Title: Carbamoyl-phosphate synthase small chain (carA), Staphylococcus aureus

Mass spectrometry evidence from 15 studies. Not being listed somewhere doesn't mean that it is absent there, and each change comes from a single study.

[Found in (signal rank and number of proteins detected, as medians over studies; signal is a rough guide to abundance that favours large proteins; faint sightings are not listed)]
• cultured cells: rank 380 of 1400 (14 studies, middle half 310 to 580)

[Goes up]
• A549 cell infection environment vs TSB medium [ciprofloxacin-sensitive Staphylococcus aureus (strain NCTC 8325 background)]: 2x (n=3)
• ciprofloxacin-resistant vs ciprofloxacin-sensitive strain, both in TSB medium [ciprofloxacin-resistant Staphylococcus aureus (strain NCTC 8325 background) vs ciprofloxacin-sensitive Staphylococcus aureus (strain NCTC 8325 background)]: 2.4x (n=3)
• monensin-resistant mutant 2 vs susceptible parent strain [Staphylococcus aureus USA300 JE2 strains grown in Mueller-Hinton broth]: 1.7x (n=2)
• monensin-resistant mutant 3 vs susceptible parent strain [Staphylococcus aureus USA300 JE2 strains grown in Mueller-Hinton broth]: 1.8x (n=2)
• monensin-resistant mutant 4 vs susceptible parent strain [Staphylococcus aureus USA300 JE2 strains grown in Mueller-Hinton broth]: 1.9x (n=2)

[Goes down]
• A549 cell infection environment vs TSB medium [ciprofloxacin-resistant Staphylococcus aureus (strain NCTC 8325 background)]: 1.8x (n=3)
• 3.13 µM I16 vs DMSO, exponential phase [Staphylococcus aureus NCTC 8325 cultures in exponential growth phase]: 4.6x (n=3)
• 500 µM 2,2-dipyridyl (6 h) vs untreated [Staphylococcus aureus USA300 LAC wild-type cells grown in TSB]: 3.3x (n=3)
• 16 h vs 3 h of growth [cells of Staphylococcus aureus USA300 LAC grown in TSB]: 1.9x (n=4)
• growth on bovine serum vs growth on BHI [Staphylococcus aureus JE2 (MRSA) cultures grown on agar]: 1.8x (n=5)